# khdrbs1 (KH domain-containing, RNA-binding, signal transduction-associated protein 1 isoform X2) in Xenopus tropicalis

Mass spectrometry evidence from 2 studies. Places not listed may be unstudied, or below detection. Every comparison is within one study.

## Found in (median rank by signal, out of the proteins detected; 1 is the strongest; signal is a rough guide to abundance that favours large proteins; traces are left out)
toe tip [no. 680 of 2300 (1 study)]
embryo [no. 860 of 1900 (1 study)]
back skin [no. 1100 of 2100 (1 study)]
toe tip with claw [no. 1400 of 2100 (1 study)]

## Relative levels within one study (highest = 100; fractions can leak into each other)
toe tip 100, back skin 40, toe tip with claw 19

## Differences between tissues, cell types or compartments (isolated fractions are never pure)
Xenopus tropicalis | clawless outer toe tips vs back skin | 2.4x higher (n=3)